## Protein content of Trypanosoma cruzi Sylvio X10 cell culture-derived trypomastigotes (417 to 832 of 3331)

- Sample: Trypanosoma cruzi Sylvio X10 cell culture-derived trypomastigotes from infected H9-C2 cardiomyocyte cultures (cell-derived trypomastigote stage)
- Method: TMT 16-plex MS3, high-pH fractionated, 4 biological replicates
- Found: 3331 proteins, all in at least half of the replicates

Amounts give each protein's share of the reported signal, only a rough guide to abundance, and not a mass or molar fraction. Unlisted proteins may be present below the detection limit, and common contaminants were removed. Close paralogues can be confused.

- Tc00.1047053510187.470 – Transmembrane protein — 580 ppm
- Tc00.1047053508409.40 – Intraflagellar transport protein B2 — 570 ppm
- C4B63_95g12 – Nucleoside-diphosphate kinase — 570 ppm
- TCDM_04158 – adenylate kinase — 570 ppm
- C4B63_31g226 – Putative glutamine dependent carbamoyl-phosphate synthase — 570 ppm
- TCDM_01500 – Ubiquitin fusion degradation protein 2 — 570 ppm
- C4B63_14g167 – C2 domain-containing protein — 570 ppm
- C4B63_40g97 – Eukaryotic translation initiation factor 4 gamma 4 — 570 ppm
- C3747_23g851c – ACB domain-containing protein — 570 ppm
- C3747_93g51 – Cytochrome oxidase subunit VII — 570 ppm
- C4B63_11g40 – urocanate hydratase — 570 ppm
- C4B63_31g85 – Superoxide dismutase — 570 ppm
- TCDM_14317 – valine--tRNA ligase — 570 ppm
- C4B63_51g174 – Flagellar radial spoke protein 4/6 — 560 ppm
- C4B63_193g9 – Metallo-peptidase, Clan MF, Family M17 — 560 ppm
- C4B63_43g154 – Microtubule-binding protein MIP-T3 — 560 ppm
- TCDM_05606 – methionine--tRNA ligase — 560 ppm
- C4B63_95g34 – Putative mitochondrial processing peptidase alpha subunit — 560 ppm
- TCDM_14336 – Ras-related protein rab-2a — 560 ppm
- C3747_1g471 – Radial spoke head protein 9 homolog — 560 ppm
- TCDM_01548 – Aminopeptidase — 550 ppm
- C4B63_19g275 – Putative 2-oxoglutarate dehydrogenase subunit — 550 ppm
- C4B63_25g228 – Phosphoribulokinase/uridine kinase domain-containing protein — 550 ppm
- TCDM_14291 – Adenosine 5'-monophosphoramidase — 550 ppm
- C3747_176g64 – Putative ribonucleoprotein p18, mitochondrial — 550 ppm
- C4B63_8g485 – Glutathione peroxidase — 550 ppm
- Tc00.1047053508461.310 – Protein kinase A catalytic subunit isoform 1, putative — 550 ppm
- C4B63_4g429 – Putative RNA-binding protein — 550 ppm
- ECC02_000347 – Protein mkt1 — 550 ppm
- TCDM_14196 – Transmembrane protein — 550 ppm
- Tc00.1047053511323.60 – Uncharacterized protein — 540 ppm
- TCDM_00812 – Malic enzyme — 540 ppm
- C4B63_20g302 – Putative Flagellar attachment zone protein 1 — 540 ppm
- C4B63_11g93 – Putative mitochondrial RNA binding complex 1 subunit — 540 ppm
- TCDM_09813 – Trichohyalin-plectin-homology domain-containing protein — 540 ppm
- TCDM_00598 – Proteasome alpha 7 subunit — 540 ppm
- TCDM_08181 – HECT-type E3 ubiquitin transferase — 540 ppm
- Tc00.1047053504181.20 – 40S ribosomal protein S23, putative — 540 ppm
- C4B63_24g1533c – Uncharacterized protein — 540 ppm
- MOQ_004784 – Protein kinase, putative — 540 ppm
- TCDM_02127 – Eukaryotic translation initiation factor 3 subunit 7-like protein — 530 ppm
- C3747_144g95 – BAR domain-containing protein — 530 ppm
- TCDM_14074 – Ubiquitin-conjugating enzyme e2 — 530 ppm
- TCDM_06209 – Fatty acyl CoA synthetase 2 — 530 ppm
- C4B63_20g170 – Glucosamine-6-phosphate isomerase — 530 ppm
- C4B63_21g56 – Putative nucleoside phosphorylase — 520 ppm
- C4B63_55g174 – Prohibitin — 520 ppm
- C4B63_84g160c – Putative paraflagellar rod component — 520 ppm
- Tc00.1047053508827.70 – 40S ribosomal protein S17, putative — 520 ppm
- TCDM_03948 – Pyruvate dehydrogenase E1 component subunit beta — 520 ppm
- C3747_32g246c – Uncharacterized protein — 520 ppm
- C4B63_212g24 – EF-hand domain-containing protein — 520 ppm
- C4B63_38g53 – Plasma membrane ATPase — 520 ppm
- Tc00.1047053506739.50 – Heat shock protein HslVU, ATPase subunit HslU, putative — 520 ppm
- C3747_109g159 – PUM-HD domain-containing protein — 520 ppm
- C4B63_28g54 – Dynein intermediate chain 1, axonemal — 510 ppm
- C3747_435g4 – Putative ATP-dependent Clp protease subunit, heat shock protein 104 (HSP104) — 510 ppm
- C3747_152g75 – CCR4-NOT transcription complex subunit 11 — 510 ppm
- Tc00.1047053507787.80 – Paraflagellar rod component — 510 ppm
- TCDM_01555 – UDP-N-acetylglucosamine diphosphorylase — 510 ppm
- TCDM_04378 – Uncharacterized protein — 510 ppm
- TCDM_00135 – CRAL-TRIO domain-containing protein — 500 ppm
- C4B63_127g56 – Putative inositol polyphosphate 1-phosphatase — 500 ppm
- TCDM_00002 – Uncharacterized protein — 500 ppm
- C4B63_9g494 – NADH-cytochrome b5 reductase — 500 ppm
- C4B63_42g63 – Adenosine kinase — 500 ppm
- TCDM_05969 – Beta-adaptin — 500 ppm
- C4B63_2g700 – Uncharacterized protein — 500 ppm
- TCDM_01935 – Cysteine dioxygenase — 500 ppm
- C4B63_42g248 – Alkylglycerone-phosphate synthase — 500 ppm
- C4B63_6g588 – Peptidyl-prolyl cis-trans isomerase — 500 ppm
- TCDM_00644 – RRM domain-containing protein — 490 ppm
- TCDM_06069 – Peptidase M20/M25/M40 — 490 ppm
- TCDM_11062 – Chaperone DNAJ protein — 490 ppm
- TCDM_07590 – Eukaryotic translation initiation factor 3 subunit I — 490 ppm
- C4B63_37g122 – Putative trans-sialidase, Group V — 490 ppm
- TCDM_07645 – EF-hand domain-containing family member C2 — 490 ppm
- C4B63_112g36 – Glycerol-3-phosphate dehydrogenase — 490 ppm
- Tc00.1047053506327.50 – Uncharacterized protein — 490 ppm
- C4B63_4g116 – Histone chaperone RTT106/FACT complex subunit SPT16-like middle domain-containing protein — 490 ppm
- C4B63_207g1 – Clathrin light chain — 490 ppm
- C4B63_7g254 – Nucleoside diphosphate kinase 3 — 490 ppm
- ECC02_006638 – 40S ribosomal protein S7 — 490 ppm
- C4B63_47g73 – Putative importin beta-1 subunit — 490 ppm
- C4B63_10g131 – EF-hand domain-containing protein — 490 ppm
- TCDM_03229 – Cilia- and flagella-associated protein 36 — 490 ppm
- C4B63_6g537 – Putative P27 protein — 490 ppm
- TCDM_05477 – Adenylate kinase — 480 ppm
- C4B63_2g309 – non-specific serine/threonine protein kinase — 480 ppm
- Tc00.1047053507093.44 – Dynein light chain — 480 ppm
- C4B63_23g217 – Present in the outer mitochondrial membrane proteome 24 — 480 ppm
- C4B63_42g196 – Uncharacterized protein — 480 ppm
- Tc00.1047053510265.20 – 26S protease regulatory subunit, putative — 480 ppm
- C3747_17g589 – Uncharacterized protein — 480 ppm
- TCDM_07382 – Mucin-associated surface protein (MASP) — 480 ppm
- Tc00.1047053506337.80 – Trypomastigote, Alanine, Serine and Valine rich protein (TASV), subfamily A — 480 ppm
- C4B63_43g160 – Letm1 RBD domain-containing protein — 480 ppm
- TCDM_05464 – Trypanothione synthetase — 470 ppm
- TCDM_10631 – Trans-sialidase — 470 ppm
- TCDM_03319 – LsmAD domain-containing protein — 470 ppm
- C3747_24g308 – Kinesin motor domain-containing protein — 470 ppm
- C4B63_134g37 – Putative orotidine-5-phosphate decarboxylase/orotate phosphoribosyltransferase — 470 ppm
- C3747_83g43 – Putative proteasome regulatory ATPase subunit 5 — 470 ppm
- TCDM_09201 – FHA domain-containing protein — 470 ppm
- C4B63_29g223 – Putative trans-sialidase, Group II — 470 ppm
- C3747_22g330 – Putative proteasome regulatory ATPase subunit 1 — 470 ppm
- TCDM_02525 – Pyrroline-5-carboxylate reductase — 470 ppm
- MOQ_004191 – Proteasome regulatory non-ATPase subunit 3, putative — 470 ppm
- C4B63_11g25 – (d)CMP kinase — 470 ppm
- TCDM_07968 – Calcium motive P-type ATPase — 460 ppm
- Tc00.1047053508153.400 – non-specific serine/threonine protein kinase — 460 ppm
- Tc00.1047053509207.40 – Tripartite attachment complex protein 102 — 460 ppm
- C4B63_17g96 – Dynein intermediate chain 1, axonemal — 460 ppm
- C4B63_31g100 – WW domain-containing protein — 450 ppm
- TCDM_00874 – fumarate hydratase — 450 ppm
- TCDM_08491 – aspartate--tRNA ligase — 450 ppm
- TCDM_02094 – UV excision repair protein RAD23 — 450 ppm
- C3747_2g481 – Uncharacterized protein — 450 ppm
- TCDM_02185 – Kinesin-like protein — 450 ppm
- C4B63_19g141 – Electron transfer flavoprotein subunit beta — 450 ppm
- ECC02_001838 – Major vault protein — 450 ppm
- C4B63_157g28 – peptidylprolyl isomerase — 450 ppm
- C4B63_133g39 – Uncharacterized protein — 450 ppm
- Tc00.1047053507167.80 – Trans-sialidase, putative — 450 ppm
- C4B63_47g111 – Multifunctional fusion protein — 450 ppm
- C4B63_59g212 – Putative mucin TcMUCII — 450 ppm
- A0A8F8FLC1 – Dihydroxyacetone kinase — 450 ppm
- C4B63_38g168 – Adenylosuccinate lyase — 450 ppm
- KATNA1 – Katanin p60 ATPase-containing subunit A1 — 450 ppm
- C4B63_47g35 – Putative lysosomal alpha-mannosidase — 450 ppm
- C4B63_2g437 – EF-hand domain-containing protein — 450 ppm
- Tc00.1047053503577.20 – U2 splicing auxiliary factor, putative — 450 ppm
- C3747_45g257 – Eukaryotic translation initiation factor 3 subunit F — 450 ppm
- Tc00.1047053506573.30 – Tyrosyl or methionyl-tRNA synthetase, putative — 450 ppm
- C3747_1g170 – 4E-interacting protein — 440 ppm
- ATOM69 – ATOM69 protein — 440 ppm
- C4B63_62g3 – Putative trans-sialidase, Group V — 440 ppm
- C4B63_21g250 – Putative leucine-rich repeat protein — 440 ppm
- ECC02_004822 – dihydrolipoyllysine-residue succinyltransferase — 440 ppm
- C4B63_121g66 – Putative mucin TcMUCII — 440 ppm
- C4B63_49g65 – Putative farnesyl pyrophosphate synthase — 440 ppm
- C4B63_52g157 – Serine hydroxymethyltransferase — 440 ppm
- TCDM_04273 – Uncharacterized protein — 440 ppm
- TCDM_03354 – Flagellar Member 5 — 430 ppm
- TCDM_06378 – Leucine-rich repeat protein — 430 ppm
- C4B63_54g62 – Putative proteasome activator protein pa26 — 430 ppm
- TCDM_06097 – Mitogen activated protein kinase — 430 ppm
- TCDM_01100 – N-acetyltransferase subunit Nat1 — 430 ppm
- C3747_15g225 – Vacuolar import/degradation Vid27 C-terminal domain-containing protein — 430 ppm
- TCDM_02119 – Homoserine kinase — 430 ppm
- Tc00.1047053511071.171 – 60S ribosomal protein L12, putative — 430 ppm
- C3747_125g7 – Putative flagellar protofilament ribbon protein — 430 ppm
- Tc00.1047053506405.149 – Ribosomal protein L21E (60S), putative — 430 ppm
- C3747_50g18 – cysteine--tRNA ligase — 420 ppm
- C4B63_16g155 – Short-chain dehydrogenase — 420 ppm
- C4B63_30g261 – deoxyribose-phosphate aldolase — 420 ppm
- C4B63_2g569 – BAR domain-containing protein — 420 ppm
- C4B63_19g101 – U-rich RNA-binding protein UBP-2 — 420 ppm
- C4B63_14g170 – 19S proteasome regulatory subunit — 420 ppm
- TCDM_04685 – La RNA binding protein — 420 ppm
- C4B63_55g179 – Flagellar Member 3 — 420 ppm
- C4B63_58g142 – Putative dihydrolipoamide acetyltransferase — 420 ppm
- C3747_22g1374c – Putative centrin-4 — 420 ppm
- C4B63_79g39 – Temperature dependent protein affecting M2 dsRNA replication — 420 ppm
- A0SZK3 – Thiol transferase Tc52 — 420 ppm
- Tc00.1047053510741.180 – Probable eukaryotic initiation factor 4A — 420 ppm
- TCDM_05590 – Hypoxanthine-guanine phosphoribosyltransferase — 420 ppm
- Tc00.1047053506977.90 – Proteasome regulatory non-ATPase subunit 5, putative — 420 ppm
- TCDM_00707 – Lanosterol 14-alpha-demethylase — 420 ppm
- TCDM_03208 – non-specific serine/threonine protein kinase — 420 ppm
- TCDM_02859 – Radial spoke protein 3 — 420 ppm
- TCDM_02319 – Uncharacterized protein — 410 ppm
- C4B63_59g114 – Uncharacterized protein — 410 ppm
- C4B63_52g161 – tyrosine--tRNA ligase — 410 ppm
- C4B63_164g21 – Putative retrotransposon hot spot (RHS) protein — 410 ppm
- C3747_4g682 – Glucosidase 2 subunit beta — 410 ppm
- C4B63_38g295 – Putative choline/carnitine O-acyltransferase — 410 ppm
- C4B63_21g255 – Nucleolar protein 56 — 410 ppm
- TCDM_04758 – Short chain 3-hydroxyacyl-CoA dehydrogenase — 410 ppm
- TCDM_02978 – Histone H1 — 410 ppm
- Tc00.1047053508411.10 – Cofilin/actin depolymerizing factor, putative — 410 ppm
- Tc00.1047053511805.20 – Trichohyalin, putative — 410 ppm
- Tc00.1047053510655.30 – RNA helicase — 410 ppm
- C4B63_102g38 – Putative plectin — 410 ppm
- TCDM_03024 – Flagellar radial spoke protein — 410 ppm
- C4B63_95g32 – C3H1-type domain-containing protein — 410 ppm
- C4B63_1g1402 – Putative retrotransposon hot spot (RHS) protein — 410 ppm
- C4B63_2g455 – Putative Cytoplasmic dynein 2 heavy chain (DYNC2H1) — 410 ppm
- C4B63_30g290 – Putative mercaptopyruvate sulfurtransferase — 400 ppm
- TCDM_03159 – Growth arrest-specific protein 8 domain-containing protein — 400 ppm
- TCDM_02700 – AB hydrolase-1 domain-containing protein — 400 ppm
- C4B63_86g56 – Putative glyceraldehyde-3-phosphate dehydrogenase — 400 ppm
- TCDM_04267 – Generic methyltransferase — 400 ppm
- C3747_108g91 – Putative heat shock protein 70 — 400 ppm
- TCDM_08578 – Acetyl-CoA carboxylase — 400 ppm
- C3747_137g102 – Putative heat shock protein DNAJ — 400 ppm
- C3747_44g149 – Ancestral coatomer element 1 Sec16/Sec31 domain-containing protein — 400 ppm
- Tc00.1047053505843.24 – Succinate dehydrogenase, putative — 400 ppm
- Tc00.1047053506213.80 – 60S ribosomal protein L17, putative — 400 ppm
- Tc00.1047053508277.140 – phosphomevalonate kinase — 400 ppm
- ECC02_002953 – Uncharacterized protein — 400 ppm
- TCDM_01574 – Nucleoporin — 400 ppm
- Tc00.1047053511395.30 – Serine/threonine-protein phosphatase 2A activator — 400 ppm
- TCDM_03750 – Cilia-and flagella-associated protein 96 — 400 ppm
- Tc00.1047053506247.220 – Histidine ammonia-lyase — 400 ppm
- C4B63_304g13 – Putative nucleosome assembly protein — 390 ppm
- TCDM_05509 – Uncharacterized protein — 390 ppm
- Tc00.1047053507165.30 – EF-hand domain-containing protein — 390 ppm
- Tc00.1047053511751.22 – Ubiquitin-like domain-containing protein — 390 ppm
- C3747_106g25 – Putative eukaryotic translation initiation factor 1A — 380 ppm
- Tcc2i18.5 – Putative 40S ribosomal protein S15 — 380 ppm
- TCDM_05968 – Uncharacterized protein — 380 ppm
- C4B63_147g165c – Putative ribosomal protein L38 — 380 ppm
- C4B63_31g74 – Inositol phosphosphingolipids phospholipase C — 380 ppm
- C4B63_52g40 – Putative immunodominant antigen — 380 ppm
- C4B63_113g39 – Putative MRB1-associated protein — 380 ppm
- C4B63_218g30 – Uncharacterized protein — 380 ppm
- C3747_116g35 – Ribosomal protein S10p/S20 — 380 ppm
- C3747_121g20 – Putative heat shock protein Hsp20 — 380 ppm
- TCDM_05909 – VWFA domain-containing protein — 380 ppm
- C4B63_14g37 – RanBD1 domain-containing protein — 380 ppm
- C4B63_7g81 – Twinfilin — 380 ppm
- C4B63_207g13 – Aldo/keto reductase — 380 ppm
- MOQ_005330 – Proteasome subunit alpha type — 380 ppm
- C3747_234g48 – Nucleoside diphosphate kinase — 380 ppm
- C4B63_18g1141c – Paraflagellar rod component — 380 ppm
- TCDM_04464 – RNA guanylyltransferase — 380 ppm
- TCDM_06700 – Retrotransposon hot spot (RHS) protein — 380 ppm
- TCDM_02452 – ER membrane protein complex subunit 1 — 380 ppm
- TCDM_02059 – Dynein regulatory complex subunit 3 — 370 ppm
- C3747_313g15 – Putative thiolase protein-like protein — 370 ppm
- TCDM_02875 – Mitochondrial RNA binding complex 1 subunit — 370 ppm
- TCDM_04595 – Carbonic anhydrase-like protein — 370 ppm
- TCDM_13471 – Trans-sialidase — 370 ppm
- TCDM_08680 – Trichohyalin-plectin-homology domain-containing protein — 370 ppm
- MOQ_000868 – Protein phosphatase 1, regulatory subunit, putative — 370 ppm
- ECC02_006224 – Sialidase domain-containing protein — 370 ppm
- C3747_1g707 – Putative 60S ribosomal subunit protein L31 — 370 ppm
- C4B63_83g85 – Phospholipase B-like — 370 ppm
- C3747_7g193 – Putative N-acetylglucosamine-6-phosphate deacetylase-like protein — 370 ppm
- Tc00.1047053508707.224 – Tubulin-specific chaperone A — 370 ppm
- C4B63_19g135 – Ubiquitin carboxyl-terminal hydrolase — 370 ppm
- Tc00.1047053508041.60 – Eukaryotic peptide chain release factor GTP-binding subunit — 360 ppm
- TCDM_06584 – Developmentally regulated GTP-binding protein — 360 ppm
- C4B63_13g296 – Uncharacterized protein — 360 ppm
- C4B63_8g510 – Acyl-ACP thioesterase-like C-terminal domain-containing protein — 360 ppm
- C4B63_5g505 – Putative mucin TcMUCII — 360 ppm
- O00822 – Large ribosomal subunit protein eL28 — 360 ppm
- MOQ_001322 – Probable eukaryotic initiation factor 4A — 360 ppm
- C4B63_30g193 – Damage-control phosphatase ARMT1-like metal-binding domain-containing protein — 360 ppm
- C4B63_21g35 – Putative Ras-related protein RabX1 — 360 ppm
- TCDM_13496 – Trans-sialidase — 360 ppm
- C4B63_19g76 – Uncharacterized protein — 360 ppm
- C4B63_48g132 – Putative universal minicircle sequence binding protein — 360 ppm
- TCDM_06747 – Uncharacterized protein — 360 ppm
- TCDM_05104 – UDP-GlcNAc:polypeptide N-acetylglucosaminyltransferase — 360 ppm
- C4B63_135g21 – Cytochrome c peroxidase, mitochondrial — 360 ppm
- TCDM_04552 – Ribonucleoside-diphosphate reductase — 360 ppm
- TCDM_14526 – Phosphoglycerate kinase — 360 ppm
- Tc00.1047053508153.180 – aspartyl aminopeptidase — 360 ppm
- Tc00.1047053508507.50 – Stress-response A/B barrel domain-containing protein — 360 ppm
- Tc00.1047053508461.380 – Calmodulin, putative — 360 ppm
- C4B63_150g39 – Putative transportin2-like protein — 350 ppm
- TCDM_02932 – NADH dehydrogenase — 350 ppm
- Tc00.1047053510101.70 – Pretranslocation protein, alpha subunit, putative — 350 ppm
- C4B63_2g311 – Uncharacterized protein — 350 ppm
- C4B63_63g91 – Rab-GAP TBC domain-containing protein — 350 ppm
- TCDM_03358 – Xaa-Pro dipeptidase — 350 ppm
- C4B63_7g59 – PPM-type phosphatase domain-containing protein — 350 ppm
- C3747_40g144 – Putative aldehyde dehydrogenase — 350 ppm
- C4B63_24g263 – Putative nitrilase — 350 ppm
- TCDM_07088 – Replication protein A subunit — 350 ppm
- Tc00.1047053508197.20 – ADP-ribosylation factor, putative — 350 ppm
- C4B63_17g64 – PTBP1-like RNA recognition motif 2 domain-containing protein — 350 ppm
- C4B63_52g143 – Multifunctional fusion protein — 350 ppm
- C3747_59g212 – Putative ribonuclease mar1 — 350 ppm
- TCDM_04639 – Major vault protein — 350 ppm
- C4B63_47g42 – Putative intraflagellar transport protein 81 — 350 ppm
- TCDM_07923 – Sec1 family transport protein — 340 ppm
- C4B63_14g246 – Putative microtubule-associated protein — 340 ppm
- Q5XLF1 – Paraflagellar rod protein PFR5 — 340 ppm
- TCDM_03311 – MIF4G domain-containing protein — 340 ppm
- TCDM_08555 – ERGIC and golgi family 3 — 340 ppm
- P26795 – Large ribosomal subunit protein P2-B — 340 ppm
- C4B63_46g15 – Kinesin-like protein — 340 ppm
- C3747_120g56 – Uncharacterized protein — 340 ppm
- C4B63_16g105 – Coronin — 340 ppm
- C4B63_7g425 – Putative cell differentiation protein — 340 ppm
- C4B63_2g1634c – Uncharacterized protein — 340 ppm
- C4B63_295g27 – Putative 60S ribosomal protein L6 — 340 ppm
- C3747_155g32 – RNA-binding protein NOB1 — 340 ppm
- C4B63_1g76 – MSP domain-containing protein — 340 ppm
- C3747_143g101 – Histone H4 — 340 ppm
- C4B63_58g50 – DNA topoisomerase — 340 ppm
- C4B63_255g16 – DNA-directed RNA polymerase subunit — 340 ppm
- TCDM_03809 – Flagellum attachment zone protein 3 — 340 ppm
- TCDM_02490 – Phosphomannomutase-like protein — 340 ppm
- C3747_192g40 – Serine/threonine-protein phosphatase — 340 ppm
- TCDM_00519 – RNA-binding protein — 340 ppm
- TCDM_03040 – U-box domain protein — 340 ppm
- C3747_47g242 – Putative oxidoreductase — 340 ppm
- C3747_271g49 – Putative heat shock protein DNAJ — 330 ppm
- C3747_63g69 – Putative NAD dependent epimerase/dehydratase family — 330 ppm
- TCDM_10462 – Mucin-associated surface protein (MASP) — 330 ppm
- C4B63_331g5 – Hexosyltransferase — 330 ppm
- TCDM_07669 – Mitogen-activated protein kinase — 330 ppm
- C3747_12g340 – Eukaryotic translation initiation factor 3 subunit k — 330 ppm
- C4B63_14g184 – Uncharacterized protein — 330 ppm
- C4B63_52g168 – Uncharacterized protein — 330 ppm
- C4B63_19g23 – Putative intraflagellar transport protein 88 — 330 ppm
- TCDM_02568 – NADH-cytochrome b5 reductase — 330 ppm
- Tc00.1047053506637.30 – Uncharacterized protein — 330 ppm
- C4B63_47g59 – Dynein heavy chain coiled coil stalk domain-containing protein — 330 ppm
- TCDM_01223 – Eukaryotic translation initiation factor 3 subunit L — 330 ppm
- TCDM_08151 – Uncharacterized protein — 330 ppm
- C3747_184g52 – Putative guide RNA associated protein, GAP1 — 330 ppm
- TCDM_03997 – Spliced leader RNA PSE-promoter transcription factor — 330 ppm
- C4B63_28g39 – Ankyrin/TPR repeat protein — 330 ppm
- TCDM_08178 – Lysine--tRNA ligase — 320 ppm
- C4B63_57g113 – Glutathione gamma-glutamylcysteinyltransferase — 320 ppm
- C3747_74g75 – ATP-dependent protease ATPase subunit HslU2 — 320 ppm
- TCDM_04357 – Translation initiation factor — 320 ppm
- TCDM_08767 – Mitochondrial import receptor subunit — 320 ppm
- C4B63_47g55 – Putative eukaryotic translation initiation factor 5 — 320 ppm
- C3747_40g154 – Proteasome subunit beta — 320 ppm
- MOQ_003360 – Uncharacterized protein — 320 ppm
- TCDM_00499 – Fibrillarin — 320 ppm
- TCDM_01537 – Kinesin motor domain-containing protein — 320 ppm
- C4B63_2g551 – Eukaryotic translation initiation factor 4E-1 — 320 ppm
- C4B63_10g125 – Ankyrin repeat protein — 320 ppm
- TCDM_01530 – LRRK2 ARM repeat domain-containing protein — 320 ppm
- C4B63_28g47 – Serine/threonine-protein phosphatase 4 regulatory subunit 4 — 320 ppm
- C4B63_49g64 – Intraflagellar transport protein-like protein — 320 ppm
- TCDM_05346 – PCI domain-containing protein — 320 ppm
- C3747_1g173 – Putative Ras-related protein Rab4 — 320 ppm
- TCDM_07596 – glycine--tRNA ligase — 320 ppm
- TCDM_00817 – Uncharacterized protein — 320 ppm
- C3747_146g13 – Putative 60S ribosomal protein L13a — 310 ppm
- C4B63_23g230 – Putative intraflagellar transport protein C3 — 310 ppm
- C4B63_2g692 – Proteasome subunit beta — 310 ppm
- C4B63_79g87 – phosphoglucomutase (alpha-D-glucose-1,6-bisphosphate-dependent) — 310 ppm
- TCDM_01468 – pyridoxal kinase — 310 ppm
- C3747_62g760c – Putative 60S ribosomal protein L30 — 310 ppm
- Tc00.1047053510575.200 – Chaperone DnaJ protein, putative — 310 ppm
- TCDM_02281 – Short-chain dehydrogenase — 310 ppm
- C4B63_216g34 – Uncharacterized protein — 310 ppm
- Tc00.1047053506945.30 – CAS/CSE/importin domain protein, putative — 310 ppm
- C3747_55g148 – Proteasome regulatory non-ATPase subunit — 310 ppm
- C4B63_116g22 – C3H1-type domain-containing protein — 310 ppm
- C3747_12g40 – AMMECR1 domain-containing protein — 310 ppm
- Tc00.1047053508173.100 – Monooxygenase, putative — 310 ppm
- C4B63_63g81 – Protein transport protein SEC23 — 310 ppm
- C3747_172g58 – SKP1-like protein — 310 ppm
- TCDM_08783 – Phosphatidylinositol 4-phosphate 5-kinase — 310 ppm
- C4B63_78g44 – Putative proteasome regulatory non-ATPase subunit — 310 ppm
- C4B63_17g216 – Putative DnaJ — 310 ppm
- Tc00.1047053509153.120 – Medium-chain specific acyl-CoA dehydrogenase, mitochondrial — 310 ppm
- TCDM_03446 – CCR4-NOT transcription complex subunit 10 — 300 ppm
- C4B63_32g268 – Putative lysophospholipase — 300 ppm
- TCDM_09121 – Pan3 pseudokinase domain-containing protein — 300 ppm
- KYNU – Kynureninase — 300 ppm
- C4B63_93g64 – Putative amidohydrolase — 300 ppm
- TCDM_04844 – H(+)-exporting diphosphatase — 300 ppm
- TCDM_03949 – Putative dynein heavy chain — 300 ppm
- C4B63_70g77 – inorganic diphosphatase — 300 ppm
- C3747_7g278 – Cytosolic Fe-S cluster assembly factor NUBP1 homolog — 300 ppm
- C4B63_139g13 – Mucin-associated surface protein (MASP) — 300 ppm
- TCDM_01225 – Dolichol-phosphate mannosyltransferase subunit 1 — 300 ppm
- Tc00.1047053508533.40 – Ecotin-like protein 2 — 300 ppm
- C4B63_23g71 – Template-activating factor I — 300 ppm
- C4B63_81g50 – Putative sec1-like protein — 300 ppm
- C3747_318g17 – Putative Ran-binding protein 1 — 300 ppm
- C3747_12g423 – Putative Paraflagellar Rod Proteome Component 9 — 300 ppm
- C4B63_7g251 – EF-hand domain-containing protein — 300 ppm
- C3747_89g134 – Putative mitochondrial oligo U binding protein TBRGG1 — 300 ppm
- TCDM_10216 – EF-hand domain-containing family member C2 — 300 ppm
- TCDM_06198 – Uncharacterized protein — 300 ppm
- TCDM_06071 – 3-ketoacyl-CoA reductase — 300 ppm
- C3747_21g16 – V-type proton ATPase subunit G — 290 ppm
- PEPM – phosphoenolpyruvate mutase — 290 ppm
- C4B63_7g145 – Uncharacterized protein — 290 ppm
- C4B63_2g302 – Proteasome subunit alpha type — 290 ppm
- C3747_6g2159c – Putative cytochrome c — 290 ppm
- h2a – Histone H2A — 290 ppm
- C4B63_19g723c – Protein G4 — 290 ppm
- C4B63_2g355 – Nuclear protein — 290 ppm
- TCDM_00621 – Ribosome biogenesis protein BOP1 homolog — 290 ppm
- C3747_369g10 – Putative trans-sialidase, Group VIII — 290 ppm
- TCDM_03439 – Uncharacterized protein — 290 ppm
- TCDM_14375 – 40S ribosomal protein S25 — 290 ppm
- TCDM_02614 – Mu-adaptin 1 — 290 ppm
- C4B63_16g134 – Succinate dehydrogenase iron-sulfur subunit — 290 ppm
- C3747_43g99 – Putative transcription modulator/accessory protein — 290 ppm
- TCDM_06643 – Flagellar attachment zone protein 1 conserved domain-containing protein — 290 ppm
- C4B63_28g101 – Signal recognition particle 54 kDa protein — 290 ppm
- TCDM_07694 – Uncharacterized protein — 290 ppm
- Tc00.1047053511209.10 – Vacuolar proton pump subunit B — 290 ppm
- ECC02_001237 – Uncharacterized protein — 290 ppm
- C4B63_119g39 – Putative retrotransposon hot spot (RHS) protein — 290 ppm
- C4B63_78g25 – Nucleoplasmin-like domain-containing protein — 290 ppm
- TCDM_07480 – Uncharacterized protein — 290 ppm
- C4B63_148g35 – Putative zinc finger protein 2 — 290 ppm
- TCDM_02323 – NTF2 domain-containing protein — 290 ppm
- TCDM_02498 – H(+)-transporting two-sector ATPase — 290 ppm
- TCDM_07917 – Fibronectin type-III domain-containing protein — 290 ppm
- C4B63_11g488 – Putative rac serine-threonine kinase — 290 ppm
- C3747_171g46 – 60S ribosomal protein L7a — 280 ppm
- C4B63_45g133 – Putative splicing factor TSR1 — 280 ppm
- C4B63_21g284 – Hemagluttinin family protein — 280 ppm
- C4B63_40g126 – VHS domain-containing protein — 280 ppm
- C4B63_17g98 – HECT-type E3 ubiquitin transferase — 280 ppm
- TCDM_04704 – Aminotransferase class IV — 280 ppm
- TCDM_00376 – Quinone oxidoreductase — 280 ppm
- C3747_28g349 – Phosphoglycerate kinase — 280 ppm
- TCDM_02746 – Flagellum attachment zone protein 8 — 280 ppm
- C4B63_83g72 – Putative replication Factor A 28 kDa subunit — 280 ppm